**sart-3 – Spliceosome associated factor 3, U4/U6 recycling protein, Caenorhabditis elegans**

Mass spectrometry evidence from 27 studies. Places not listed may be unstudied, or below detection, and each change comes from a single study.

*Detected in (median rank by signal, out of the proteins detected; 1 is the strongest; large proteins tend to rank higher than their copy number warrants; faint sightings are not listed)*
- whole animal	no. 1100 of 4700 (4 studies, 920 to 1600)
- gonad	no. 880 of 2500 (1 study)
- young adult	no. 1300 of 5200 (2 studies, 680 to 1900)
- embryo	no. 850 of 1900 (1 study)
- L4 larva	no. 1500 of 6000 (1 study)
- dauer larva	no. 1200 of 3100 (1 study)
- whole body	no. 1700 of 5100 (8 studies, middle half 1400 to 2600)
- whole organism	no. 1600 of 4100 (6 studies, 1300 to 2900)
- larva	no. 1400 of 3300 (1 study)
- gravid adult	no. 1700 of 3400 (1 study)

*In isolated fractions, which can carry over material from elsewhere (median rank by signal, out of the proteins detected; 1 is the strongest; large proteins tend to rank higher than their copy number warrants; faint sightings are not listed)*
- whole-animal lysate, insoluble fraction	no. 780 of 2700 (1 study)

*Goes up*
- single whole adult Caenorhabditis elegans worms; adult day 10 vs adult day 1: 1.7× (n=10)
- single whole adult Caenorhabditis elegans worms; adult day 10 vs adult day 5: 1.5× (n=10)
- insoluble fraction of lysate from non-synchronized hsp-17 deletion Caenorhabditis elegans heated at 37 °C; added Hsp16.2 vs no added chaperone: 2.8× (n=4)

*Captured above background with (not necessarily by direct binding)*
- streptavidin pull-downs of biotinylated proteins from whole Caenorhabditis elegans animals; DAF-16::TurboID pull-down vs control line pull-down, wild-type background: 27× (n=3)
- streptavidin pull-downs of biotinylated proteins from whole Caenorhabditis elegans animals; DAF-16::TurboID pull-down in daf-2(e1370) vs control line pull-down: 91× (n=3)

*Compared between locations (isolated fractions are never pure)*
- Caenorhabditis elegans; gonad vs intestine, single-worm tissue: 12× higher (n=6)
- Caenorhabditis elegans; gonad vs intestine, tissue pooled from five worms: 8× higher (n=4)